# atpB – V-type ATP synthase beta chain in Clostridioides difficile [Q184E3]

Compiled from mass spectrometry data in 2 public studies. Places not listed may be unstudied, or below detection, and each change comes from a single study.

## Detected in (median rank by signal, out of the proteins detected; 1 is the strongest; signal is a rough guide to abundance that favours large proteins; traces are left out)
cultured cells | rank 480 of 1900 (1 study)
spores | rank 750 of 1100 (1 study)
cultured cells (Clostridioides difficile with Agathobacter rectalis) | rank 1100 of 1700 (1 study)

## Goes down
Clostridioides difficile 630 grown anaerobically in mGAM medium | co-culture with Agathobacter rectalis vs mono-culture | 3.4x (n=4)